== At3g50370 – Uncharacterized protein in Arabidopsis thaliana ==

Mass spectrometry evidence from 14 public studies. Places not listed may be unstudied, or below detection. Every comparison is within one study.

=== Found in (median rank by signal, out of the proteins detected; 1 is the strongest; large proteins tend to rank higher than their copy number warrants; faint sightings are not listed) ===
* seedling  no. 1700 of 6100 (4 studies, 470 to 3900)
* root  no. 2400 of 4800 (1 study)
* whole plant  no. 3700 of 8500 (2 studies, 3300 to 4000)

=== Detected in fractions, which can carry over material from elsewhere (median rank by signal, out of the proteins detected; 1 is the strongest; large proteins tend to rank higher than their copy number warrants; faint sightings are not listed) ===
* leaf, cell wall  no. 590 of 2300 (1 study)
* root, plasma membrane  no. 1300 of 4800 (1 study)

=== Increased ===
* Arabidopsis thaliana Col-0 plants; nitrogen starvation vs control with nitrogen: 1.9-fold (n=4)
* Arabidopsis thaliana plants; nitrogen starvation vs control with nitrogen, in atg5 knockout: 2-fold (n=4)

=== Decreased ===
* Arabidopsis thaliana Col-0 plants; carbon starvation vs control with carbon: quantified only in control (n=4)
* Arabidopsis thaliana plants; carbon starvation vs control with carbon, in atg8 nine-gene mutant: 2.3-fold (n=4)

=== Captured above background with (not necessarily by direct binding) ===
* anti-GFP pull-downs from nuclear extracts of induced inflorescences of Arabidopsis thaliana pSPL:SPL-GFP pAP1:AP1-GR ap1 cal plants at 9 days after induction vs nuclear extracts of induced inflorescences of Arabidopsis thaliana pSPL:SPL-GFP pAP1:AP1-GR ap1 cal plants at 9 days after induction; SPL-GFP anti-GFP pull-down vs input: 5.7-fold (n=4)
* immunoprecipitates from mitochondria-enriched fractions of Arabidopsis thaliana seedlings; RPL18 pull-down vs Col-0 control: quantified only in RPL18 IP (n=2)
* anti-GFP pull-downs from Arabidopsis thaliana seedlings; GFP-AGO1 pull-down vs Col-0 (no GFP) control pull-down, both after 1 h at 37°C: quantified only in GFP-AGO1 bait (n=4)
* streptavidin pull-downs from 10-day-old Arabidopsis thaliana seedlings; PININ-TurboID vs TurboID-YFP control: 4.9-fold (n=3)
* streptavidin pull-downs from 10-day-old Arabidopsis thaliana seedlings; SR45-TurboID vs TurboID-YFP control: 2.5-fold (n=3)
* streptavidin pull-downs from biotin-treated rhm1-1 mutant seedlings expressing TurboID-YFP-LTI6b vs streptavidin pull-downs from biotin-treated rhm1-1 mutant seedlings without TurboID construct; TurboID-YFP-LTI6b pull-down vs untagged rhm1-1 background: 76-fold (n=3)